## Rattus norvegicus VPS39 subunit of HOPS complex (Vps39)

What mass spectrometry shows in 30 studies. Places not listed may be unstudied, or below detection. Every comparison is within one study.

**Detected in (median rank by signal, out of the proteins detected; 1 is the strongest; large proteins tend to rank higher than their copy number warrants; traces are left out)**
neurointermediate lobe of pituitary | #2100 of 7400 (2 studies, 1300 to 2900)
prostate | #1800 of 3900 (1 study)
NR8383 cells | #2400 of 6000 (1 study)
bone marrow mesenchymal stromal cells | #3000 of 7300 (1 study)
frontal cortex | #2600 of 5800 (2 studies, 2200 to 3100)
hippocampus | #3200 of 8000 (3 studies, 2400 to 3600)
astrocytes | #2200 of 3700 (1 study)
heart | #2900 of 6400 (3 studies, 850 to 3200)
spermatocytes | #2400 of 4300 (1 study)
lung | #3200 of 7600 (2 studies, 3100 to 3200)
spinal cord | #3000 of 6700 (2 studies, 1200 to 4800)
cultured neuronal cells | #3100 of 6300 (1 study)
Sertoli cells | #2700 of 4400 (1 study)
cerebellar white matter | #2900 of 4900 (1 study)
kidney | #3700 of 7600 (2 studies, 3600 to 3900)
medial amygdala | #2900 of 4500 (1 study)
cerebellum molecular layer | #3200 of 5100 (1 study)
cortical neurons | #3000 of 4700 (1 study)
trigeminal ganglion | #3300 of 4800 (1 study)
testis | #3600 of 5600 (1 study)
left atrium | #3700 of 5600 (1 study)
right atrium | #3800 of 5700 (1 study)
INS-1E cells | #5100 of 10000 (1 study)
glomerulus | #4200 of 6200 (1 study)
heart primordium | #4800 of 7200 (1 study)

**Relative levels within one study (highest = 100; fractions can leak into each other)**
fractions of INS-1E cells: membranes 100, whole 39, nucleus 25, cytoplasm 20

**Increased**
3 days of differentiation vs undifferentiated myoblasts [membrane-enriched fraction of rat L6 myoblast cell line differentiated into myotubes]: 1.5× (n=3)
7-day myotubes vs undifferentiated myoblasts [membrane-enriched fraction of rat L6 myoblast cell line differentiated into myotubes]: 2× (n=3)

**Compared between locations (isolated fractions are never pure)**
cytoplasm vs total lysate [Rattus norvegicus INS-1E cells]: 2.5× lower (n=3)
membrane fraction vs total lysate [Rattus norvegicus INS-1E cells]: 2.1× higher (n=3)
nucleus vs total lysate [Rattus norvegicus INS-1E cells]: 1.6× lower (n=3)